# Mus musculus Fam63a – Protein FAM63A

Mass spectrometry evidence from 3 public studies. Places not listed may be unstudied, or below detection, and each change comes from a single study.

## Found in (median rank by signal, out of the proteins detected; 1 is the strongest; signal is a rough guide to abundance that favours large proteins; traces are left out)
• Hepa 1-6 cells | rank 1100 of 4500 (1 study)
• brain | rank 4400 of 7600 (1 study)

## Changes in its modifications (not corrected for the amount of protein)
• S103 phosphorylation (UID29916): mouse IB10 embryonic stem cells; 0.1 Gy X-rays vs unirradiated, 0.5 h after irradiation: 1.7x lower (n=6)
• S103 phosphorylation (UID29916): mouse IB10 embryonic stem cells; 1 Gy X-rays vs unirradiated, 0.5 h after irradiation: 1.5x lower (n=6)